Title: Homo sapiens FAM171A1 – Protein FAM171A1

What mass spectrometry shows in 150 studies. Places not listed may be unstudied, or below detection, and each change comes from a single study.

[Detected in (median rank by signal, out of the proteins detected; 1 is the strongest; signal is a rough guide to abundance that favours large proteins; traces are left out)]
  amniotic fluid; #640 of 1800 (1 study)
  prefrontal cortex; #1600 of 8500 (1 study)
  LS174T cells; #1600 of 6000 (1 study)
  VL-17A cells; #1600 of 6100 (1 study)
  CA1 region of hippocampus; #1800 of 5300 (1 study)
  white matter; #2100 of 5200 (2 studies, 2000 to 2100)
  hippocampus; #1900 of 4200 (3 studies, 1800 to 2500)
  motor cortex; #1600 of 3000 (1 study)
  perirhinal cortex; #2100 of 4900 (1 study)
  entorhinal cortex; #2100 of 4800 (1 study)
  induced neurons; #2700 of 7800 (2 studies, 2100 to 3300)
  substantia nigra; #2300 of 5000 (2 studies, 2100 to 2600)
  Kasumi-1 cells; #2300 of 4500 (1 study)
  LM2 cells; #3200 of 7400 (1 study)
  cultured adipocytes; #2900 of 6000 (1 study)
  premotor cortex; #2300 of 3700 (1 study)
  COR-L24 cells; #3400 of 8500 (1 study)
  D283 Med cells; #3900 of 9600 (1 study)
  brain; #2900 of 5100 (3 studies, 2300 to 3300)
  frontal cortex; #2500 of 3700 (1 study)
  KM12C cells; #3400 of 6800 (1 study)
  KYSE-270 cells; #3900 of 8300 (1 study)
  Flp-In T-REx 293 cells; #3900 of 8300 (1 study)
  cerebral cortex; #3200 of 5500 (2 studies, 3100 to 3400)
  KM12SM cells; #3600 of 6700 (1 study)
  temporal cortex; #3100 of 4800 (2 studies, 2800 to 3400)
  iPSC-derived dopaminergic neurons; #4200 of 8800 (1 study)
  blood outgrowth endothelial cells; #4100 of 8300 (1 study)
  proximal tubular epithelial cells; #3600 of 6400 (1 study)
  iPSC-derived neurons; #4100 of 8100 (3 studies, 2700 to 5000)
  skin tumor; #3800 of 6500 (1 study)
  dermal lymphatic endothelial cells; #3200 of 4600 (1 study)
  hTERT RPE-1 cells; #4000 of 7100 (1 study)
  HAP1 cells; #4100 of 7100 (1 study)
  cortical organoids; #3800 of 6100 (1 study)
  KM12L4a cells; #3700 of 5600 (1 study)
  lentoid bodies; #4600 of 8700 (1 study)
  iPSC-derived cardiomyocytes; #4700 of 8800 (2 studies, 4200 to 5200)
  endothelial colony forming cells; #4600 of 8300 (1 study)
  HT-1080 cells; #4700 of 8500 (2 studies, 3800 to 5600)
  colon organoids; #4300 of 6800 (1 study)
  HepG2 cells; #4600 of 8000 (6 studies, 1200 to 6000)
  blastocyst; #4000 of 5800 (1 study)
  1BR3-hTERT cells; #4700 of 7400 (1 study)
  cardiac endothelial cells; #5000 of 8400 (1 study)
  hESC-derived organoids; #4700 of 7200 (1 study)
  liver endothelial cells; #5100 of 8400 (1 study)
  HCT116 cells; #5600 of 9900 (2 studies, 4400 to 6700)
  Mast97 cells; #5300 of 8700 (1 study)
  1321N1 cells; #5900 of 11000 (1 study)
  MDA-MB-231 cells; #5500 of 9400 (1 study)
  IMR-90 cells; #5300 of 8800 (1 study)
  U2OS cells; #5200 of 8300 (4 studies, 3900 to 6700)
  HEK293 cells; #5700 of 9500 (2 studies, 5600 to 5700)
  BT-549 cells; #5100 of 7500 (1 study)
  brain endothelial cells; #5400 of 8500 (1 study)
  HUVEC; #5500 of 8500 (3 studies, 4400 to 6400)
  T-REx-293 cells; #5600 of 8900 (1 study)
  KCNR cells; #5600 of 8700 (1 study)
  A549 cells (Homo sapiens with Influenza A virus); #5600 of 8600 (1 study)
  Huh7 cells; #6200 of 10000 (2 studies, 5600 to 6700)
  kidney endothelial cells; #5600 of 8500 (1 study)
  medulloblastoma; #5600 of 8200 (1 study)
  lung endothelial cells; #5700 of 8500 (1 study)
  medulloblastoma tumor; #5600 of 8300 (1 study)
  MAST109 cells; #5800 of 8700 (1 study)
  iPSC-derived neural cells; #5600 of 8300 (1 study)
  aortic endothelial cells; #5800 of 8600 (1 study)
  SH-SY5Y cells; #6100 of 9400 (3 studies, 5700 to 6300)
  foreskin fibroblasts; #6100 of 9000 (1 study)
  embryoid bodies; #6200 of 9000 (1 study)
  embryonic stem cells; #6300 of 9000 (1 study)
  kidney tubular epithelial cells; #6400 of 9200 (1 study)
  SK-MEL-28 cells; #7400 of 11000 (1 study)

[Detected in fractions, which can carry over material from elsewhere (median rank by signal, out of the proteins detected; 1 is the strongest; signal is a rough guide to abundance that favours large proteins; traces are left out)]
  pancreatic stellate cells, cell surface; #190 of 1800 (1 study)
  angular gyrus, sarkosyl-insoluble fraction; #450 of 7500 (1 study)
  TOM-1 cells, cell surface; #360 of 2300 (1 study)
  MIA PaCa-2 cells, cell surface; #280 of 1300 (1 study)
  RS4;11 cells, cell surface; #480 of 2600 (1 study)
  OVCAR-8 cells, cell surface; #350 of 1300 (1 study)
  EBV B lymphoblastoid cells, cell surface; #560 of 2700 (1 study)
  HEK293T cells, extracellular vesicles; #650 of 3400 (2 studies, 470 to 830)
  frontal cortex, sarkosyl-insoluble fraction; #530 of 2100 (1 study)
  trophectoderm stem cells, extracellular vesicles; #560 of 2300 (1 study)
  REH cells, cell surface; #600 of 2300 (1 study)
  SUP-B15 cells, cell surface; #640 of 2300 (1 study)
  spinal cord, synaptoneurosomes; #1100 of 5500 (1 study)
  iPSC-derived astrocytes, extracellular vesicles; #910 of 3600 (1 study)
  LAPC-4 cells, extracellular vesicles; #1600 of 5600 (1 study)

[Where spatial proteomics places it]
  plasma membrane; U2OS cells, U251 cells, HEK293 cells, SGBS preadipocytes, iNeurons, A549 cells

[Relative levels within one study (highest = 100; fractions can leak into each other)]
  bone cancer cell lines 100, pleura cancer cell lines 86, endometrium cancer cell lines 79, liver cancer cell lines 68, down to haematopoietic and lymphoid cancer cell lines 31
  HCC1187 cells 100, BT-549 cells 78, HCC1569 cells 30, HCC1937 cells 23, down to LCC2 cells 13
  MDA-MB-157 cells 100, HCC38 cells 72, SUM149PT cells 70, HCC1143 cells 63, down to T47D cells 30
  BT-549 cells 100, MDA-MB-231 cells 58, HCC1599 cells 56, HCC2157 cells 56, down to MDA-MB-468 cells 46
  TOM-1 cells cell surface 100, EBV B lymphoblastoid cells cell surface 48, REH cells cell surface 39, RS4;11 cells cell surface 28, down to BV-173 cells cell surface 2
  ALL-SIL cells 100, 697 cells 97, Kasumi-2 cells 88, RCH-ACV cells 86, down to TALL-104 cells 24
  COR-L24 cells 100, KYSE-270 cells 67
  fractions of trophectoderm stem cells: extracellular vesicles 100
  fractions of DiFi cells: extracellular vesicles 100, heavy extracellular vesicles 11
  fractions of MDA-MB-231 cells: small extracellular vesicles 100, blebbisomes 36, large extracellular vesicles 22, motile vesicles 22

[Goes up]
  microsatellite stable colorectal cancer vs healthy colon — newly synthesized secreted proteins in culture medium of patient-derived colon organoids — 6-fold (n=3)
  embryoid bodies vs iPSCs — embryoid bodies differentiated from human hi12 iPSCs vs human hi12 induced pluripotent stem cells — 2.2-fold (n=3)
  chronic heat stress 39 °C for 4 days vs 37 °C, Hsp90β knockout — human HEK293T cells — 2.1-fold (n=3)
  TSPAN2 overexpression vs CD63 overexpression — extracellular vesicles from human HEK-293T cells — 1.8-fold (n=3)
  LYSET knockout vs wild type — lysosomes purified from human HEK293T cells — 2.8-fold (n=3)
  10 mM FAC vs untreated — human Huh7 hepatoma cells — 1.6-fold (n=4)
  10 mM FAC with copper vs untreated — human Huh7 hepatoma cells — 1.5-fold (n=4)
  Ngn2-induced neurons (18 days) vs hiPSCs — human hiPSC-derived Ngn2-induced neurons vs human hiPSCs — 69-fold (n=2)
  day 1 vs day 0 of neuronal differentiation — H9 human embryonic stem cells differentiating into induced neurons by NGN2 induction — 2.4-fold (n=2)
  day 2 vs day 0 of neuronal differentiation — H9 human embryonic stem cells differentiating into induced neurons by NGN2 induction — 3.6-fold (n=2)
  day 4 vs day 0 of neuronal differentiation — H9 human embryonic stem cells differentiating into induced neurons by NGN2 induction — 5.6-fold (n=2)
  day 6 vs day 0 of neuronal differentiation — H9 human embryonic stem cells differentiating into induced neurons by NGN2 induction — 5.8-fold (n=2); this study has 3 more such comparisons
  day 7 of neuronal induction vs undifferentiated iPSCs — human iPSC-derived cells carrying doxycycline-inducible NGN2, cultured feeder-free — 5.2-fold (n=3)
  day 14 of neuronal induction vs undifferentiated iPSCs — human iPSC-derived cells carrying doxycycline-inducible NGN2, cultured feeder-free — 4.9-fold (n=3)
  day 60 vs day 5 of maturation, wild type — human iPSC-derived cardiomyocytes — quantified only in WT day 60 flat (n=3)
  day 3 of neuronal differentiation vs undifferentiated iPSCs — human KOLF2.1J iPSCs differentiated into neurons in culture — 7.8-fold (n=5)
  day 7 of neuronal differentiation vs undifferentiated iPSCs — human KOLF2.1J iPSCs differentiated into neurons in culture — 4.7-fold (n=5)
  day 10 of neuronal differentiation vs undifferentiated iPSCs — human KOLF2.1J iPSCs differentiated into neurons in culture — 4.9-fold (n=5)
  day 14 of neuronal differentiation vs undifferentiated iPSCs — human KOLF2.1J iPSCs differentiated into neurons in culture — 6.1-fold (n=5); this study has 2 more such comparisons
  day 11 of differentiation vs day 0 iPSCs — human Ff-I01 iPSCs differentiated into hepatocyte-like cells in 2D culture — 1.9-fold (n=3)
  day 13 of differentiation vs day 0 iPSCs — human Ff-I01 iPSCs differentiated into hepatocyte-like cells in 2D culture — 2.5-fold (n=3)
  imatinib-resistant ImR vs parental K562, both drug-free — human K562 chronic myeloid leukemia cells and their imatinib-resistant derivative ImR — 1.4-fold (n=4)
  day 15 of differentiation vs day 0, wild type — human LUHMES cells differentiated towards neurons in culture — 3.6-fold (n=3)
  palbociclib (7 days) vs DMSO, in serum-containing medium — human MDA-MB-231 breast cancer cells — 1.3-fold (n=2)
  DOT1L inhibitor plus EZH2 inhibitor vs DMSO — human OCI-Ly18 diffuse large B cell lymphoma cells — quantified only in Combination (n=4)
  wheldone (1 µM, 24 h) vs DMSO — human OVCAR3 ovarian cancer cells — 1.7-fold (n=3)
  differentiation for 10 days vs undifferentiated, wild type — human SH-SY5Y neuroblastoma cells — 2.7-fold (n=3)

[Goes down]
  miR-34a vs negative control siRNA — human HEK293T cells — 1.3-fold (n=5)
  abasic-modified miR-34a vs negative control siRNA — human HEK293T cells — 1.5-fold (n=5)
  vaccinia virus infection (18 h) vs mock — human HFFF-TERT fibroblasts, cell-surface glycoprotein enrichment — 1.7-fold (n=2)
  replicative senescent vs proliferative, both ATP-supplemented — NP-40-insoluble fraction of human IMR90 lung fibroblasts — 1.6-fold (n=4)
  Inflachromene (5 days) vs untreated — proliferative early-passage human IMR90 lung fibroblasts — 1.7-fold (n=3)
  day 5 vs day 3 of doxycycline-induced NGN3 differentiation — human NGN3-inducible iPSC-derived neurons (NGN3m line) differentiated in culture — quantified only in Day 3 (n=3)
  JNJ-64619178 plus indisulam (96 h) vs DMSO — human PSN1 pancreatic cancer cells — 1.8-fold (n=8)
  48 h after enzymatic dissociation vs undissociated monolayer — human induced pluripotent stem cell-derived retinal pigment epithelium monolayers — 1.3-fold (n=3)
  palbociclib alone (enlarged) vs palbociclib plus Torin1 for 6 days — human RPE1 cells arrested in G1 with palbociclib — 1.4-fold (n=3)
  10 µM TBBPA vs DMSO (8 days) — in vitro differentiated human SGBS adipocytes — 2-fold (n=4)
  10 µM TCBPA vs DMSO (8 days) — in vitro differentiated human SGBS adipocytes — 1.7-fold (n=4)

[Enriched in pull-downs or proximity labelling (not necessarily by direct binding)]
  wild-type KRAS PhastID pull-down vs no-bait control — PhastID proximity-labeling streptavidin pull-downs from human A549 cells — 38-fold (n=3)
  KRAS G12C PhastID pull-down vs no-bait control — PhastID proximity-labeling streptavidin pull-downs from human A549 cells — 17-fold (n=3)
  KRAS G12D PhastID pull-down vs no-bait control — PhastID proximity-labeling streptavidin pull-downs from human A549 cells — 22-fold (n=3)
  anti-PD-L1 proximity biotinylation pull-down vs IgG1 isotype control — streptavidin pull-downs of surface proximity-biotinylated proteins from human BLM melanoma cells — 3-fold (n=3)
  anti-IGF2BP3 pull-down with RNase wash vs control IgG, DMSO vehicle — anti-IGF2BP3 or control IgG immunoprecipitates from human HCT116 cells — quantified only in IGF2BP3 DMSO RNase (n=3)
  Kir2.1 wild-type BioID vs transmembrane control BioID — BirA*-FLAG bait BioID streptavidin pull-downs from human Flp-In T-REx 293 cells — quantified only in Kir2.1 WT (n=3)
  Kir2.1 Δ314-315 mutant BioID vs transmembrane control BioID — BirA*-FLAG bait BioID streptavidin pull-downs from human Flp-In T-REx 293 cells — quantified only in Kir2.1 mutant (n=3)
  EPHB6-BirA*-FLAG pull-down vs YFP-BirA*-FLAG control — streptavidin pull-downs from human Flp-In T-REx HEK293 cells expressing BirA* fusion proteins, treated with tetracycline and biotin — quantified only in EPHB6 bait (n=3)
  LYN-miniTurbo pull-down vs GFP-miniTurbo, both DMSO — streptavidin pull-downs of miniTurbo proximity labelling in human Flp-In T-REx 293 cells — 8-fold (n=3)
  TurboID-TMEM192 vs cytosolic TurboID-NES, both after starvation and replenishment — streptavidin pull-downs of biotinylated proteins from human Flp-In T-REx 293 cells expressing TurboID fusions — 13-fold (n=3)
  GFP-TRIB3 N-terminal deletion pull-down vs GFP alone — anti-GFP pull-downs from human HEK293T cells transiently expressing GFP-fusion proteins — quantified only in TRIB3 dN (n=3)
  biotinylated glycoproteins vs non-biotinylated background, parental cells — cell surface of human 293T cells — 82-fold (n=4)
  biotinylated glycoproteins vs non-biotinylated background, TECPR2 mutant cells — cell surface of human 293T cells — 79-fold (n=4)
  miniTurbo-CSNK1G1 (30 min biotin) vs miniTurbo-V5 alone (60 min biotin) — streptavidin pull-downs from human HEK293T cells — quantified only in CK1γ1 bait (n=3)
  miniTurbo-CSNK1G3 (30 min biotin) vs miniTurbo-V5 alone (60 min biotin) — streptavidin pull-downs from human HEK293T cells — quantified only in CK1γ3 bait (n=3)
  EPHA2-BirA*-FLAG BioID vs YFP-BirA*-FLAG control — streptavidin pull-downs from human HEK293 T-REx cells expressing BirA*-FLAG fusions, induced with tetracycline and treated with biotin — quantified only in EPHA2 BioID (n=3)
  PRICKLE3 miniTurboID vs miniTurboID alone — streptavidin pull-downs of biotinylated proteins from human HEK293 T-REx cells expressing miniTurboID-V5 — 3.7-fold (n=5)
  CDK5RAP2 pull-down vs no-antibody control, DMSO-treated — centrosome-bait immunoprecipitates from iPSC-derived human neural stem cells (day 15) — quantified only in CDK5RAP2 DMSO (n=4)
  CDK5RAP2 pull-down vs no-antibody control, both nocodazole-treated — centrosome-bait immunoprecipitates from iPSC-derived human neural stem cells (day 15) — quantified only in CDK5RAP2 nocodazole (n=4)
  TYK2-TurboID vs TurboID-GFP-NES, no IFN-α2 — streptavidin pull-downs of biotinylated proteins from human MRC-5/hTERT lung fibroblasts expressing TurboID fusions — quantified only in TYK2 0 min (n=3)
  TYK2-TurboID vs TurboID-GFP-NES, both with IFN-α2 for 20 min — streptavidin pull-downs of biotinylated proteins from human MRC-5/hTERT lung fibroblasts expressing TurboID fusions — quantified only in TYK2 20 min (n=3)
  TYK2-TurboID vs TurboID-GFP-NES, both with IFN-α2 for 120 min — streptavidin pull-downs of biotinylated proteins from human MRC-5/hTERT lung fibroblasts expressing TurboID fusions — quantified only in TYK2 120 min (n=3)
  surface-biotinylated capture vs control capture, hypoxia — streptavidin pull-downs from patient-derived glioblastoma culture U3017MG — quantified only in Surface hypoxia (n=3)

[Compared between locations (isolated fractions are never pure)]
  blood outgrowth endothelial cells vs umbilical vein endothelial cells, both untreated — Homo sapiens — 1.9-fold higher (n=3)
  P1 subpopulation vs unfractionated bulk sEVs — Homo sapiens cardiac progenitor cells extracellular vesicles — 5.1-fold higher (n=4)
  membrane/organelle fraction vs cytosol, resting cells — Homo sapiens CD4+ T cells — 2.4-fold higher (n=3)
  heavy EVs vs small EVs — conditioned medium of human DiFi colorectal cancer cells grown in a 3D hollow-fiber bioreactor — 3.9-fold lower (n=4)
  non-vesicular fraction vs small EVs — conditioned medium of human DiFi colorectal cancer cells grown in a 3D hollow-fiber bioreactor — quantified only in Small EVs (n=4)
  immortalized HCMEC/D3 cells vs primary HBMVEC — Homo sapiens — 3.6-fold lower (n=3)
  MoVes vs small EVs — extracellular vesicles from human MDA-MB-231 breast cancer cells — 4.4-fold lower (n=3)
  ductal organoids vs exocrine tissue — Homo sapiens — quantified only in Ductal organoids (n=2)
  extracellular vesicles vs whole cell lysate — Homo sapiens trophectoderm stem cells — quantified only in EVs (n=6)

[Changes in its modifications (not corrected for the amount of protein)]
  S356 and/or S358 phosphorylation (Q5VUB5): 2 µM rosiglitazone vs solvent control — differentiated human SGBS adipocytes at day 12 — 10-fold higher (n=4)
  S356 and/or S358 phosphorylation (Q5VUB5): differentiated adipocytes (solvent) vs preadipocytes — differentiated human SGBS adipocytes at day 12 vs human SGBS preadipocytes — 13-fold lower (n=4)
  S358 phosphorylation (Q5VUB5): cisplatin for 24 h vs untreated, V5-CT45 cells — human OVCAR5 ovarian cancer cells — 1.6-fold lower (n=4)
  S358 phosphorylation (Q5VUB5): kinase-dead DYRK1A(K188R)-SFB vs wild-type DYRK1A-SFB overexpression — human RPE-1 retinal pigment epithelial cells — 1.5-fold lower (n=4)
  S360 phosphorylation (Q5VUB5): 10% serum (10 min) vs untreated — human ML-1 cells — 2.3-fold lower (n=4)
  S371 phosphorylation (Q5VUB5): glucagon vs vehicle — human hepatocellular carcinoma cells, phosphopeptide-enriched — quantified only in glucagon (n=4)
  S371 phosphorylation (Q5VUB5): 10% serum (10 min) vs untreated — human MIA PaCa-2 cells — 1.8-fold higher (n=4)
  S420 phosphorylation (Q5VUB5): cisplatin for 24 h vs untreated, V5-CT45 cells — human OVCAR5 ovarian cancer cells — 1.5-fold higher (n=4)
  S422 phosphorylation (Q5VUB5): 10% serum (10 min) vs untreated — human cardiac myocytes (HCM) in culture — 1.8-fold higher (n=4)
  S422 phosphorylation (Q5VUB5): 10% serum (10 min) vs untreated — human MIA PaCa-2 cells — 1.6-fold higher (n=4)
  S422 phosphorylation (Q5VUB5): USP7 inhibitor (4 h) vs untreated — human retinal pigment epithelial cells — 1.5-fold lower (n=2)
  S422 phosphorylation (Q5VUB5): okadaic acid vs untreated — human retinal pigment epithelial cells — 1.4-fold lower (n=3)
  S422 phosphorylation (Q5VUB5): DYRK1A(WT)-SFB overexpression vs parental — human RPE-1 retinal pigment epithelial cells — 1.8-fold higher (n=4)
  S422 phosphorylation (Q5VUB5): kinase-dead DYRK1A(K188R)-SFB vs wild-type DYRK1A-SFB overexpression — human RPE-1 retinal pigment epithelial cells — 1.6-fold lower (n=4)
  S443 phosphorylation (Q5VUB5): 10% serum (10 min) vs untreated — human cardiac myocytes (HCM) in culture — 1.8-fold lower (n=4)
  S443 phosphorylation (Q5VUB5): 10% serum (10 min) vs untreated — human ML-1 cells — 1.8-fold lower (n=4)
  S460 phosphorylation (Q5VUB5): 10% serum (10 min) vs untreated — human cardiac myocytes (HCM) in culture — 8.4-fold lower (n=4)
  S460 phosphorylation (Q5VUB5): 10% serum (10 min) vs untreated — human DLD-1 cells — 2.6-fold lower (n=4)
  S460 phosphorylation (Q5VUB5): Salmonella infection (30 min) vs uninfected — human HCT116 cells — 2-fold lower (n=3)
  S460 phosphorylation (Q5VUB5): Salmonella infection for 2 h vs 30 min — human HCT116 cells — 1.9-fold higher (n=3)
  S460 phosphorylation (Q5VUB5): 10% serum (10 min) vs untreated — human HepG2 cells — 1.7-fold lower (n=4)
  S460 phosphorylation (Q5VUB5): 10% serum (10 min) vs untreated — human MIA PaCa-2 cells — 4-fold lower (n=4)
  S460 phosphorylation (Q5VUB5): 10% serum (10 min) vs untreated — human ML-1 cells — 14-fold lower (n=4)
  S460 phosphorylation (Q5VUB5): 8 days vs 0 min of differentiation — human pluripotent stem cells differentiating into cerebral organoids — 2.1-fold higher (n=4)
  S494 phosphorylation (Q5VUB5): 10% serum (10 min) vs untreated — human MIA PaCa-2 cells — 5-fold lower (n=4)
  S494 phosphorylation (Q5VUB5): 10% serum (10 min) vs untreated — human ML-1 cells — 17-fold lower (n=4)
  S511 phosphorylation (Q5VUB5): 10% serum (10 min) vs untreated — human MIA PaCa-2 cells — 15-fold lower (n=4)
  S511 phosphorylation (Q5VUB5): 10% serum (10 min) vs untreated — human ML-1 cells — 10-fold lower (n=4)
  S511 phosphorylation (Q5VUB5): 4 days vs 0 min of differentiation — human pluripotent stem cells differentiating into cerebral organoids — 1.8-fold higher (n=4)
  S511 phosphorylation (Q5VUB5): 8 days vs 0 min of differentiation — human pluripotent stem cells differentiating into cerebral organoids — 2.2-fold higher (n=4)
  S524 phosphorylation (Q5VUB5): 8 days vs 0 min of differentiation — human pluripotent stem cells differentiating into cerebral organoids — 1.7-fold higher (n=4)
  S525 phosphorylation (Q5VUB5): cisplatin for 24 h vs untreated, V5 control cells — human OVCAR5 ovarian cancer cells — 2.4-fold lower (n=4)
  S525 phosphorylation (Q5VUB5): cisplatin for 24 h vs untreated, V5-CT45 cells — human OVCAR5 ovarian cancer cells — 2.5-fold lower (n=4)
  S525 phosphorylation (Q5VUB5): USP7 inhibitor (2 h) vs untreated — human retinal pigment epithelial cells — 1.5-fold higher (n=3)
  S525 phosphorylation (Q5VUB5): USP7 inhibitor (4 h) vs untreated — human retinal pigment epithelial cells — 1.3-fold higher (n=2)
  S525 phosphorylation (Q5VUB5): okadaic acid vs untreated — human retinal pigment epithelial cells — 1.3-fold lower (n=3)
  S525 phosphorylation (Q5VUB5): 8 days vs 0 min of differentiation — human pluripotent stem cells differentiating into cerebral organoids — 1.7-fold higher (n=4)
  S525 phosphorylation (Q5VUB5): LB-100 (4 µM, 12 h) vs untreated — human SW-480 colorectal adenocarcinoma cells — 1.8-fold lower (n=4)
  S544 phosphorylation (Q5VUB5): 10% serum (10 min) vs untreated — human cardiac myocytes (HCM) in culture — 9.9-fold lower (n=4)
  S544 phosphorylation (Q5VUB5): 10% serum (10 min) vs untreated — human DLD-1 cells — 4-fold lower (n=4)
  S544 phosphorylation (Q5VUB5): 10% serum (10 min) vs untreated — human HepG2 cells — 1.7-fold lower (n=4)
  S544 phosphorylation (Q5VUB5): 10% serum (10 min) vs untreated — human MIA PaCa-2 cells — 7.8-fold lower (n=4)
  S544 phosphorylation (Q5VUB5): 10% serum (10 min) vs untreated — human ML-1 cells — 19-fold lower (n=4)
  S565 phosphorylation (Q5VUB5): 10% serum (10 min) vs untreated — human cardiac myocytes (HCM) in culture — 53-fold lower (n=4)
  S644 phosphorylation (Q5VUB5): 10% serum (10 min) vs untreated — human HepG2 cells — 1.8-fold lower (n=4)
  S644 phosphorylation (Q5VUB5): 10% serum (10 min) vs untreated — human ML-1 cells — 22-fold lower (n=4)
  S723 phosphorylation (Q5VUB5): hypoxia and glucose deprivation vs normoxia and glucose-replete — human 5637 bladder cancer cells — 1.7-fold higher (n=3)
  S723 phosphorylation (Q5VUB5): DYRK1A(WT)-SFB overexpression vs parental — human RPE-1 retinal pigment epithelial cells — 1.6-fold lower (n=4)
  S723 phosphorylation (Q5VUB5): kinase-dead DYRK1A(K188R)-SFB vs wild-type DYRK1A-SFB overexpression — human RPE-1 retinal pigment epithelial cells — 2.1-fold higher (n=4)
  S735 phosphorylation (Q5VUB5): 10% serum (10 min) vs untreated — human HepG2 cells — 4.3-fold lower (n=4)
  S824 phosphorylation (Q5VUB5): VEGFA (15 min) vs untreated — human coronary artery endothelial cells in culture — 2.4-fold lower (n=4)
  S824 phosphorylation (Q5VUB5): Salmonella infection (30 min) vs uninfected — human HCT116 cells — 2-fold higher (n=3)
  S824 phosphorylation (Q5VUB5): Salmonella infection for 2 h vs 30 min — human HCT116 cells — 1.8-fold lower (n=3)
  S849 phosphorylation (Q5VUB5): 8 days vs 0 min of differentiation — human pluripotent stem cells differentiating into cerebral organoids — 1.6-fold higher (n=4)
  S855 phosphorylation (Q5VUB5): monkeypox virus infection (24 h) vs mock — human foreskin fibroblast HFF-1 cells — 2.1-fold lower (n=5)
  S855 phosphorylation (Q5VUB5): DYRK1B-SFB overexpression (doxycycline, 36 h) vs DYRK1B control line — human RPE1 epithelial cells — 1.5-fold lower (n=2)
  S855 phosphorylation (Q5VUB5): 1 day vs 0 min of differentiation — human pluripotent stem cells differentiating into cerebral organoids — 1.5-fold higher (n=4)
  S855 phosphorylation (Q5VUB5): 4 days vs 0 min of differentiation — human pluripotent stem cells differentiating into cerebral organoids — 2.1-fold higher (n=4)
  S855 phosphorylation (Q5VUB5): 8 days vs 0 min of differentiation — human pluripotent stem cells differentiating into cerebral organoids — 3.4-fold higher (n=4)
  T412 phosphorylation (Q5VUB5): 10% serum (10 min) vs untreated — human cardiac myocytes (HCM) in culture — 3.1-fold higher (n=4)
  T412 phosphorylation (Q5VUB5): 10% serum (10 min) vs untreated — human HepG2 cells — 2.9-fold higher (n=4)
  T448 phosphorylation (Q5VUB5): 10% serum (10 min) vs untreated — human MIA PaCa-2 cells — 49-fold lower (n=4)
  T448 phosphorylation (Q5VUB5): 10% serum (10 min) vs untreated — human ML-1 cells — 6.1-fold lower (n=4)
  T448 phosphorylation (Q5VUB5): 8 days vs 0 min of differentiation — human pluripotent stem cells differentiating into cerebral organoids — 2-fold higher (n=4)
  T452 phosphorylation (Q5VUB5): 10% serum (10 min) vs untreated — human cardiac myocytes (HCM) in culture — 2.1-fold higher (n=4)
  T452 phosphorylation (Q5VUB5): 10% serum (10 min) vs untreated — human HepG2 cells — 1.9-fold higher (n=4)
  T452 phosphorylation (Q5VUB5): 10% serum (10 min) vs untreated — human MIA PaCa-2 cells — 2-fold higher (n=4)
  T452 phosphorylation (Q5VUB5): 10% serum (10 min) vs untreated — human ML-1 cells — 2.1-fold higher (n=4)
  T514 phosphorylation (Q5VUB5): 10% serum (10 min) vs untreated — human cardiac myocytes (HCM) in culture — 6.8-fold lower (n=4)
  T514 phosphorylation (Q5VUB5): 10% serum (10 min) vs untreated — human MIA PaCa-2 cells — 32-fold lower (n=4)
  T514 phosphorylation (Q5VUB5): 10% serum (10 min) vs untreated — human ML-1 cells — 8.5-fold lower (n=4)